**RTRAF – RNA transcription, translation and transport factor in Chlorocebus sabaeus [A0A0D9RRD3]**

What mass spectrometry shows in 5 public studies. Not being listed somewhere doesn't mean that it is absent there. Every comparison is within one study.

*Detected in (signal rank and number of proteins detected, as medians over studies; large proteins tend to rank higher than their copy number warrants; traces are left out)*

- COS-7 cells  no. 1400 of 7900 (1 study)
- Vero E6 cells (Chlorocebus sabaeus with Severe acute respiratory syndrome coronavirus 2)  no. 1200 of 4300 (4 studies, 890 to 2300)
- Vero E6 cells  no. 1300 of 5100 (2 studies, 1300 to 1400)